SCO0852 – Aldolase in Streptomyces coelicolor

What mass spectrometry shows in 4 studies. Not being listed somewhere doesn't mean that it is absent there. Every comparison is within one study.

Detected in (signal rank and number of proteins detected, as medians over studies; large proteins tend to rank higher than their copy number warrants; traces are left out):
- cultured cells | no. 600 of 1900 (4 studies, 460 to 810)

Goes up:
- strain 2H1I vs wild type [Streptomyces coelicolor colonies grown on SFM agar]: 2.3× (n=3)
- strain 9H1A vs wild type [Streptomyces coelicolor colonies grown on SFM agar]: 1.9× (n=3)